## tufA Elongation factor Tu 1 in Escherichia coli [P0CE47]

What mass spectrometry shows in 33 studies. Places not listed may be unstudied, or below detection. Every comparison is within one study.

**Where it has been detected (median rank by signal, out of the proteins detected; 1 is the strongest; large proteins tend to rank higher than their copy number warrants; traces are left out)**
* cultured cells; #1 of 1600 (25 studies, middle half 1 to 3)
* cultured cells (Escherichia coli with Eggerthella lenta); #1 of 1300 (1 study)
* adhered cells; #1 of 1000 (1 study)
* biofilm; #2 of 1800 (1 study)

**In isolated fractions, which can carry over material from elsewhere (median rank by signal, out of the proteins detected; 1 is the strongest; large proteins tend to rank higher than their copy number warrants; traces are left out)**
* culture medium (Escherichia phage lambda with Escherichia coli); #1 of 1500 (1 study)
* cultured cells, insoluble fraction; #2 of 1300 (2 studies, 1 to 2)
* cultured cells, soluble fraction; #2 of 2100 (1 study)
* cultured cells, membrane vesicles, gradient fraction 7; #7 of 2000 (1 study)
* cultured cells, membrane vesicles, gradient fraction 8; #7 of 2000 (1 study)
* cultured cells, membrane vesicles, gradient fraction 11; #7 of 1900 (1 study)
* cultured cells, membrane vesicles; #7 of 1500 (1 study)
* cultured cells, membranes; #8 of 2000 (1 study)
* cultured cells, membrane vesicles, gradient fraction 10; #7 of 1100 (1 study)
* cultured cells, membrane vesicles, gradient fraction 6; #10 of 2000 (1 study)
* cultured cells, OOPS interphase; #6 of 470 (1 study)
* cultured cells, membrane vesicles, gradient fraction 5; #20 of 2000 (1 study)
* cultured cells, membrane vesicles, gradient fraction 4; #28 of 2000 (1 study)
* cultured cells, membrane vesicles, gradient fraction 3; #31 of 1600 (1 study)
* cultured cells, soluble high molecular weight fraction; #68 of 1800 (1 study)

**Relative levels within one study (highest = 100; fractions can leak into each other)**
* fractions of cultured cells: membrane vesicles, gradient fraction 8 100, membrane vesicles 98, membrane vesicles, gradient fraction 11 79, membrane vesicles, gradient fraction 10 77, down to membrane vesicles, gradient fraction 3 41

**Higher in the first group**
* 90 min outgrowth vs stationary phase (0 min) — Escherichia coli K-12 cells growing in LB — 2.4-fold (n=2)